# Proteome of human iPSC-derived cardiomyocytes [1-285 of 5987]

Cardiomyocytes differentiated from human induced pluripotent stem cells were lysed and digested, and peptides were separated by strong cation exchange before label-free shotgun analysis. The data were collected to search for translated microproteins alongside the canonical cardiomyocyte proteome.

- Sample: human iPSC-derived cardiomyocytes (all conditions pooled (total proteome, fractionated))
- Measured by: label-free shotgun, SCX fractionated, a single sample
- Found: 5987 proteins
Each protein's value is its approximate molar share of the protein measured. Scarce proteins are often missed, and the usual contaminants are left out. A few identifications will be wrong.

- ACTC1 – Actin, alpha cardiac muscle 1 | 3.9%
- H2BC4/H2BC12L/H2BC12/… – Histone H2B type 1-C/E/F/G/I | 2.2%
- H4C1 – Histone H4 | 1.8%
- MYL3 – Myosin light chain 3 | 1.1%
- MYL2 – Myosin regulatory light chain 2, ventricular/cardiac muscle isoform | 1.1%
- MYH7 – Myosin-7 | 1%
- MYL4 – Myosin light chain 4 | 0.9%
- TNNI1 – Troponin I, slow skeletal muscle | 0.72%
- ATP5F1B – ATP synthase F(1) complex subunit beta, mitochondrial | 0.72%
- TPM1 – Tropomyosin 1 | 0.69%
- H1-2 – Histone H1.2 | 0.66%
- ATP5F1A – ATP synthase F(1) complex subunit alpha, mitochondrial | 0.62%
- RPLP1 – Large ribosomal subunit protein P1 | 0.62%
- EEF1A1/EEF1A1P5 – Elongation factor 1-alpha 1 | 0.56%
- RPS27A – Ubiquitin-ribosomal protein eS31 fusion protein | 0.53%
- MYL7 – Myosin light chain 7 | 0.52%
- H3C1/H3-4 – Histone H3.1 | 0.51%
- TNNT2 – Troponin T, cardiac muscle | 0.51%
- TUBB2B – Tubulin beta-2B chain | 0.49%
- HSPD1 – 60 kDa heat shock protein, mitochondrial | 0.49%
- SLC25A6 – ADP/ATP translocase 3 | 0.49%
- TUBA1B – Tubulin alpha-1B chain | 0.48%
- MDH2 – Malate dehydrogenase, mitochondrial | 0.44%
- HNRNPA2B1 – Heterogeneous nuclear ribonucleoproteins A2/B1 | 0.39%
- MLF1 – Myeloid leukemia factor 1 | 0.39%
- ATP5MF – ATP synthase F(0) complex subunit f, mitochondrial | 0.38%
- CFL1 – Cofilin-1 | 0.38%
- ACTN2 – Alpha-actinin-2 | 0.38%
- YWHAE – 14-3-3 protein epsilon | 0.38%
- GAPDH – Glyceraldehyde-3-phosphate dehydrogenase | 0.36%
- H2BC21/H2BC11/H2BC3/… – Histone H2B type 2-E | 0.36%
- MYL5 – Myosin light chain 5 | 0.36%
- CS – Citrate synthase, mitochondrial | 0.35%
- HSPB1 – Heat shock protein beta-1 | 0.35%
- IDH2 – Isocitrate dehydrogenase [NADP], mitochondrial | 0.35%
- RPLP2 – Large ribosomal subunit protein P2 | 0.33%
- PFN1 – Profilin-1 | 0.33%
- CRYAB – Alpha-crystallin B chain | 0.31%
- COX5B – Cytochrome c oxidase subunit 5B, mitochondrial | 0.31%
- H3C15 – Histone H3.2 | 0.31%
- COX4I1 – Cytochrome c oxidase subunit 4 isoform 1, mitochondrial | 0.3%
- LDHB – L-lactate dehydrogenase B chain | 0.3%
- MT-CO2 – Cytochrome c oxidase subunit 2 | 0.3%
- H3-3A – Histone H3.3 | 0.29%
- NDUFA4 – Cytochrome c oxidase subunit NDUFA4 | 0.29%
- PRDX1 – Peroxiredoxin-1 | 0.29%
- YWHAZ – 14-3-3 protein zeta/delta | 0.29%
- PPIA – Peptidyl-prolyl cis-trans isomerase A | 0.28%
- MYL12A – Myosin regulatory light chain 12A | 0.28%
- RPS28 – Small ribosomal subunit protein eS28 | 0.28%
- SLC25A4 – ADP/ATP translocase 1 | 0.28%
- H1-5 – Histone H1.5 | 0.27%
- HMGN3 – High mobility group nucleosome-binding domain-containing protein 3 | 0.26%
- KRT8 – Keratin, type II cytoskeletal 8 | 0.26%
- PRDX5 – Peroxiredoxin-5, mitochondrial | 0.26%
- HMGB1/HMGB1P1 – High mobility group protein B1 | 0.25%
- ATP5ME – ATP synthase F(0) complex subunit e, mitochondrial | 0.25%
- VIM – Vimentin | 0.25%
- ETFB – Electron transfer flavoprotein subunit beta | 0.25%
- ATP5PD – ATP synthase peripheral stalk subunit d, mitochondrial | 0.24%
- TPM3 – Tropomyosin alpha-3 chain | 0.24%
- RPL36 – Large ribosomal subunit protein eL36 | 0.24%
- PRDX2 – Peroxiredoxin-2 | 0.24%
- ENO1 – Alpha-enolase | 0.24%
- PHB1 – Prohibitin 1 | 0.23%
- HSPA8 – Heat shock cognate 71 kDa protein | 0.23%
- CRIP2 – Cysteine-rich protein 2 | 0.23%
- VDAC2 – Non-selective voltage-gated ion channel VDAC2 | 0.22%
- IDH3A – Isocitrate dehydrogenase [NAD] subunit alpha, mitochondrial | 0.22%
- C1QBP – Complement component 1 Q subcomponent-binding protein, mitochondrial | 0.22%
- VDAC1 – Non-selective voltage-gated ion channel VDAC1 | 0.22%
- PGAM1 – Phosphoglycerate mutase 1 | 0.22%
- HSPA5 – Endoplasmic reticulum chaperone BiP | 0.21%
- ATP2A2 – Sarcoplasmic/endoplasmic reticulum calcium ATPase 2 | 0.21%
- HSP90AB1 – Heat shock protein HSP 90-beta | 0.21%
- TPI1 – Triosephosphate isomerase | 0.21%
- HSPE1 – 10 kDa heat shock protein, mitochondrial | 0.21%
- SERPINH1 – Serpin H1 | 0.21%
- RPS14 – Small ribosomal subunit protein uS11 | 0.21%
- CYB5R3 – NADH-cytochrome b5 reductase 3 | 0.2%
- LDB3 – LIM domain-binding protein 3 | 0.2%
- HNRNPD – Heterogeneous nuclear ribonucleoprotein D0 | 0.2%
- NDUFA5 – NADH dehydrogenase [ubiquinone] 1 alpha subcomplex subunit 5 | 0.19%
- H2AZ2/H2AZ1 – Histone H2A.V | 0.19%
- HSP90B1 – Endoplasmin | 0.19%
- HNRNPA1/HNRNPA1L2 – Heterogeneous nuclear ribonucleoprotein A1 | 0.19%
- ACTG1 – Actin, cytoplasmic 2 | 0.19%
- HADHB – Trifunctional enzyme subunit beta, mitochondrial | 0.19%
- TUFM – Elongation factor Tu, mitochondrial | 0.19%
- PDLIM5 – PDZ and LIM domain protein 5 | 0.18%
- PKM – Pyruvate kinase PKM | 0.18%
- ANP32A – Acidic leucine-rich nuclear phosphoprotein 32 family member A | 0.18%
- MYBPC3 – Myosin-binding protein C, cardiac-type | 0.18%
- ACO2 – Aconitate hydratase, mitochondrial | 0.18%
- KRT18 – Keratin, type I cytoskeletal 18 | 0.18%
- ETFA – Electron transfer flavoprotein subunit alpha, mitochondrial | 0.18%
- ANXA6 – Annexin A6 | 0.18%
- ANXA2/ANXA2P2 – Annexin A2 | 0.18%
- RPS20 – Small ribosomal subunit protein uS10 | 0.18%
- MACROH2A1 – Core histone macro-H2A.1 | 0.17%
- FLNC – Filamin-C | 0.17%
- COX6C – Cytochrome c oxidase subunit 6C | 0.17%
- BANF1 – Barrier-to-autointegration factor | 0.17%
- ALDOA – Fructose-bisphosphate aldolase A | 0.17%
- SLC25A5 – ADP/ATP translocase 2 | 0.17%
- HADHA – Trifunctional enzyme subunit alpha, mitochondrial | 0.17%
- RPL4 – Large ribosomal subunit protein uL4 | 0.17%
- RPL18 – Large ribosomal subunit protein eL18 | 0.17%
- C6orf183 – Putative uncharacterized protein C6orf183 | 0.17%
- ATP5PB – ATP synthase peripheral stalk subunit b, mitochondrial | 0.17%
- HK1 – Hexokinase-1 | 0.16%
- GOT2 – Aspartate aminotransferase, mitochondrial | 0.16%
- RPL24 – Large ribosomal subunit protein eL24 | 0.16%
- RPL23A – Large ribosomal subunit protein uL23 | 0.16%
- PDIA3 – Protein disulfide-isomerase A3 | 0.16%
- FABP3 – Fatty acid-binding protein, heart | 0.16%
- MYL9 – Myosin regulatory light polypeptide 9 | 0.15%
- ATP1B1 – Sodium/potassium-transporting ATPase subunit beta-1 | 0.15%
- RPL10A – Large ribosomal subunit protein uL1 | 0.15%
- GSTP1 – Glutathione S-transferase P | 0.15%
- MYOZ2 – Myozenin-2 | 0.15%
- RPS6 – Small ribosomal subunit protein eS6 | 0.15%
- PGK1 – Phosphoglycerate kinase 1 | 0.15%
- ATP5F1C – ATP synthase F(1) complex subunit gamma, mitochondrial | 0.15%
- SET – Protein SET | 0.15%
- MT-ATP6 – ATP synthase F(0) complex subunit a | 0.15%
- TUBB4B – Tubulin beta-4B chain | 0.15%
- ATP5PF – ATP synthase peripheral stalk subunit F6, mitochondrial | 0.15%
- RPS12 – Small ribosomal subunit protein eS12 | 0.15%
- EIF5A/EIF5AL1 – Eukaryotic translation initiation factor 5A-1 | 0.15%
- RPL26 – Large ribosomal subunit protein uL24 | 0.14%
- RPL22 – Large ribosomal subunit protein eL22 | 0.14%
- SORBS2 – Sorbin and SH3 domain-containing protein 2 | 0.14%
- RPLP0 – Large ribosomal subunit protein uL10 | 0.14%
- TAGLN – Transgelin | 0.14%
- CALR – Calreticulin | 0.14%
- CISD1 – CDGSH iron-sulfur domain-containing protein 1 | 0.14%
- RPS25 – Small ribosomal subunit protein eS25 | 0.14%
- PRDX6 – Peroxiredoxin-6 | 0.14%
- HNRNPK – Heterogeneous nuclear ribonucleoprotein K | 0.14%
- HADH – Hydroxyacyl-coenzyme A dehydrogenase, mitochondrial | 0.14%
- KHDRBS1 – KH domain-containing, RNA-binding, signal transduction-associated protein 1 | 0.14%
- H1-0 – Histone H1.0 | 0.13%
- RPS19 – Small ribosomal subunit protein eS19 | 0.13%
- RPL7A – Large ribosomal subunit protein eL8 | 0.13%
- PFKP – ATP-dependent 6-phosphofructokinase, platelet type | 0.13%
- RPSA – Small ribosomal subunit protein uS2 | 0.13%
- NONO – Non-POU domain-containing octamer-binding protein | 0.13%
- CKB – Creatine kinase B-type | 0.13%
- RPL23 – Large ribosomal subunit protein uL14 | 0.13%
- RPL7 – Large ribosomal subunit protein uL30 | 0.13%
- ATP5PO – ATP synthase peripheral stalk subunit OSCP, mitochondrial | 0.13%
- MDH1 – Malate dehydrogenase, cytoplasmic | 0.13%
- TNNC1 – Troponin C, slow skeletal and cardiac muscles | 0.13%
- ANXA5 – Annexin A5 | 0.13%
- PDHA1 – Pyruvate dehydrogenase E1 component subunit alpha, somatic form, mitochondrial | 0.13%
- SPTAN1 – Spectrin alpha chain, non-erythrocytic 1 | 0.12%
- RPS18 – Small ribosomal subunit protein uS13 | 0.12%
- EEF1D – Elongation factor 1-delta | 0.12%
- MT-CO1 – Cytochrome c oxidase subunit 1 | 0.12%
- SRSF1 – Serine/arginine-rich splicing factor 1 | 0.12%
- CKMT2 – Creatine kinase S-type, mitochondrial | 0.12%
- RPS13 – Small ribosomal subunit protein uS15 | 0.12%
- HSD17B10 – 3-hydroxyacyl-CoA dehydrogenase type-2 | 0.12%
- ATP1A1 – Sodium/potassium-transporting ATPase subunit alpha-1 | 0.12%
- RPL5 – Large ribosomal subunit protein uL18 | 0.12%
- RPL27A – Large ribosomal subunit protein uL15 | 0.12%
- LMNA – Prelamin-A/C | 0.12%
- PDIA6 – Protein disulfide-isomerase A6 | 0.12%
- CALU – Calumenin | 0.12%
- HNRNPA3 – Heterogeneous nuclear ribonucleoprotein A3 | 0.12%
- ACTN1 – Alpha-actinin-1 | 0.12%
- RPS15A – Small ribosomal subunit protein uS8 | 0.12%
- NDUFB1 – NADH dehydrogenase [ubiquinone] 1 beta subcomplex subunit 1 | 0.12%
- RPL6 – Large ribosomal subunit protein eL6 | 0.12%
- LDHA – L-lactate dehydrogenase A chain | 0.12%
- NDUFB8 – NADH dehydrogenase [ubiquinone] 1 beta subcomplex subunit 8, mitochondrial | 0.12%
- UQCRC1 – Cytochrome b-c1 complex subunit 1, mitochondrial | 0.12%
- DLD – Dihydrolipoyl dehydrogenase, mitochondrial | 0.12%
- ATP5MK – ATP synthase F(0) complex subunit k, mitochondrial | 0.12%
- SLC25A3 – Solute carrier family 25 member 3 | 0.12%
- MGST3 – Glutathione S-transferase 3, mitochondrial | 0.11%
- FH – Fumarate hydratase, mitochondrial | 0.11%
- NDUFB9 – NADH dehydrogenase [ubiquinone] 1 beta subcomplex subunit 9 | 0.11%
- PDLIM1 – PDZ and LIM domain protein 1 | 0.11%
- CYCS – Cytochrome c | 0.11%
- RPL17 – Large ribosomal subunit protein uL22 | 0.11%
- HSPA9 – Stress-70 protein, mitochondrial | 0.11%
- GOT1 – Aspartate aminotransferase, cytoplasmic | 0.11%
- TTN – Titin | 0.11%
- RPL13 – Large ribosomal subunit protein eL13 | 0.11%
- NDUFB4 – NADH dehydrogenase [ubiquinone] 1 beta subcomplex subunit 4 | 0.11%
- CKM – Creatine kinase M-type | 0.11%
- TPM2 – Tropomyosin beta chain | 0.11%
- PEBP1 – Phosphatidylethanolamine-binding protein 1 | 0.11%
- MICOS10 – MICOS complex subunit MIC10 | 0.11%
- HNRNPC – Heterogeneous nuclear ribonucleoproteins C1/C2 | 0.11%
- HMGB2 – High mobility group protein B2 | 0.11%
- PDHB – Pyruvate dehydrogenase E1 component subunit beta, mitochondrial | 0.11%
- SRSF2 – Serine/arginine-rich splicing factor 2 | 0.11%
- REEP5 – Receptor expression-enhancing protein 5 | 0.11%
- MYH3 – Myosin-3 | 0.1%
- SPTBN1 – Spectrin beta chain, non-erythrocytic 1 | 0.1%
- XRCC6 – X-ray repair cross-complementing protein 6 | 0.1%
- NNT – NAD(P) transhydrogenase, mitochondrial | 0.1%
- SRSF3 – Serine/arginine-rich splicing factor 3 | 0.1%
- HSPA1B/HSPA1A – Heat shock 70 kDa protein 1B | 0.1%
- RPL31 – Large ribosomal subunit protein eL31 | 0.1%
- RPS7 – Small ribosomal subunit protein eS7 | 0.1%
- AK2 – Adenylate kinase 2, mitochondrial | 0.1%
- RPL11 – Large ribosomal subunit protein uL5 | 0.1%
- SOD2 – Superoxide dismutase [Mn], mitochondrial | 0.1%
- SPCS1 – Signal peptidase complex subunit 1 | 0.1%
- CD99 – CD99 antigen | 0.1%
- RPS11 – Small ribosomal subunit protein uS17 | 0.1%
- NDUFA13 – NADH dehydrogenase [ubiquinone] 1 alpha subcomplex subunit 13 | 0.1%
- EEF1G – Elongation factor 1-gamma | 0.1%
- HNRNPM – Heterogeneous nuclear ribonucleoprotein M | 0.099%
- CSRP3 – Cysteine and glycine-rich protein 3 | 0.099%
- VCP – Transitional endoplasmic reticulum ATPase | 0.098%
- XIRP1 – Xin actin-binding repeat-containing protein 1 | 0.098%
- UQCRC2 – Cytochrome b-c1 complex subunit 2, mitochondrial | 0.098%
- RTN4 – Reticulon-4 | 0.097%
- PDK1 – [Pyruvate dehydrogenase (acetyl-transferring)] kinase isozyme 1, mitochondrial | 0.097%
- HNRNPL – Heterogeneous nuclear ribonucleoprotein L | 0.096%
- COX7C – Cytochrome c oxidase subunit 7C, mitochondrial | 0.095%
- RPL14 – Large ribosomal subunit protein eL14 | 0.095%
- ALDH2 – Aldehyde dehydrogenase, mitochondrial | 0.094%
- NDUFS3 – NADH dehydrogenase [ubiquinone] iron-sulfur protein 3, mitochondrial | 0.094%
- SSBP1 – Single-stranded DNA-binding protein, mitochondrial | 0.094%
- P4HB – Protein disulfide-isomerase | 0.093%
- RPS10 – Small ribosomal subunit protein eS10 | 0.093%
- NDUFA3 – NADH dehydrogenase [ubiquinone] 1 alpha subcomplex subunit 3 | 0.093%
- EEF2 – Elongation factor 2 | 0.091%
- LMNB1 – Lamin-B1 | 0.091%
- ENO3 – Beta-enolase | 0.091%
- MIF – Macrophage migration inhibitory factor | 0.091%
- CANX – Calnexin | 0.091%
- CBX3 – Chromobox protein homolog 3 | 0.09%
- RPL15 – Large ribosomal subunit protein eL15 | 0.09%
- NDUFA8 – NADH dehydrogenase [ubiquinone] 1 alpha subcomplex subunit 8 | 0.089%
- MT-ATP8 – ATP synthase F(0) complex subunit 8 | 0.089%
- PCBP1 – Poly(rC)-binding protein 1 | 0.089%
- BSG – Basigin | 0.089%
- RPS2 – Small ribosomal subunit protein uS5 | 0.088%
- FKBP1A – Peptidyl-prolyl cis-trans isomerase FKBP1A | 0.088%
- PHB2 – Prohibitin-2 | 0.088%
- SYNPO2L – Synaptopodin 2-like protein | 0.088%
- YWHAG – 14-3-3 protein gamma | 0.088%
- S100A10 – Protein S100-A10 | 0.088%
- VCL – Vinculin | 0.087%
- ARL6IP5 – PRA1 family protein 3 | 0.087%
- OXCT1 – Succinyl-CoA:3-ketoacid coenzyme A transferase 1, mitochondrial | 0.087%
- CNN1 – Calponin-1 | 0.087%
- EEF1A2 – Elongation factor 1-alpha 2 | 0.087%
- DPYSL3 – Dihydropyrimidinase-related protein 3 | 0.087%
- PGRMC1 – Membrane-associated progesterone receptor component 1 | 0.086%
- MB – Myoglobin | 0.086%
- RPS5 – Small ribosomal subunit protein uS7 | 0.086%
- AIFM1 – Apoptosis-inducing factor 1, mitochondrial | 0.086%
- EEF1B2 – Elongation factor 1-beta | 0.086%
- COX5A – Cytochrome c oxidase subunit 5A, mitochondrial | 0.086%
- MATR3 – Matrin-3 | 0.085%
- ECI1 – Enoyl-CoA delta isomerase 1, mitochondrial | 0.085%
- TGM2 – Protein-glutamine gamma-glutamyltransferase 2 | 0.084%
- AK3 – GTP:AMP phosphotransferase AK3, mitochondrial | 0.084%
- RPS26/RPS26P11 – Small ribosomal subunit protein eS26 | 0.084%
- PARK7 – Parkinson disease protein 7 | 0.084%
- NDUFB10 – NADH dehydrogenase [ubiquinone] 1 beta subcomplex subunit 10 | 0.084%
- RPS3 – Small ribosomal subunit protein uS3 | 0.084%
- RPS3A – Small ribosomal subunit protein eS1 | 0.083%
- EZR – Ezrin | 0.083%
- RPL10 – Large ribosomal subunit protein uL16 | 0.083%
- ATP5MG – ATP synthase F(0) complex subunit g, mitochondrial | 0.083%
- RPS4X/RPS4Y1 – Small ribosomal subunit protein eS4, X isoform | 0.083%
- CLIC4 – Chloride intracellular channel protein 4 | 0.083%
- PKP2 – Plakophilin-2 | 0.083%
- FKBP3 – Peptidyl-prolyl cis-trans isomerase FKBP3 | 0.083%
- SFPQ – Splicing factor, proline- and glutamine-rich | 0.083%
- RPS21 – Small ribosomal subunit protein eS21 | 0.082%
- SNRPD1 – Small nuclear ribonucleoprotein Sm D1 | 0.082%
- NAP1L1 – Nucleosome assembly protein 1-like 1 | 0.082%
- JUP – Junction plakoglobin | 0.082%
- RPS9 – Small ribosomal subunit protein uS4 | 0.081%
- ACOT13 – Acyl-coenzyme A thioesterase 13 | 0.081%

Values are each protein's molar share of the total proteome, from a single pooled measurement. Cardiac actin leads the list, followed by histones H2B and H4, then myosin light and heavy chains and troponins, alongside ATP synthase and other mitochondrial enzymes. The slow skeletal troponin I (TNNI1) and the atrial/embryonic light chains MYL4 and MYL7 rank highly next to ventricular MYL2, MYL3 and MYH7, a mix typical of the immature, fetal-like state of stem cell-derived cardiomyocytes.